Title: B''BETA (Serine/threonine protein phosphatase 2A regulatory subunit B''beta), Arabidopsis thaliana

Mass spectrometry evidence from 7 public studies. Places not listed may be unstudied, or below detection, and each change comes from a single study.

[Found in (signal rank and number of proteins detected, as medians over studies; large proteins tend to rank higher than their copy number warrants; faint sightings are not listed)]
• root | rank 1300 of 6200 (2 studies, 850 to 1800)
• whole plant | rank 2400 of 7700 (2 studies, 1500 to 3200)
• leaf | rank 2000 of 3200 (3 studies, 1400 to 2100)